# CTNNA2 Catenin alpha-2, Gallus gallus [F1P510]

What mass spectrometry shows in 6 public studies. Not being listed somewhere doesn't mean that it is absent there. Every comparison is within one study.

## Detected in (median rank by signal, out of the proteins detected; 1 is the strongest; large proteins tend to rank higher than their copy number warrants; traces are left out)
• brain [rank 640 of 6300 (1 study)]
• embryonic fibroblasts [rank 840 of 2300 (1 study)]
• liver [rank 2300 of 5300 (1 study)]
• chondrogenic micromass culture [rank 2800 of 5900 (1 study)]
• midbrain [rank 3700 of 5800 (1 study)]

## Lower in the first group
• chondrogenic micromass cultures from chicken embryonic limb bud chondroprogenitor cells | day 15 vs day 1 of chondrogenic culture | 3.8x (n=3)
• chondrogenic micromass cultures from chicken embryonic limb bud chondroprogenitor cells | day 6 vs day 1 of chondrogenic culture | 2.2x (n=3)

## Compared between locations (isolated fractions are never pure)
• Gallus gallus embryo cells | migrasomes (collagen) vs cell body | 1.8x higher (n=3)
• Gallus gallus embryo cells | migrasomes (trypsin) vs cell body | 1.7x higher (n=2)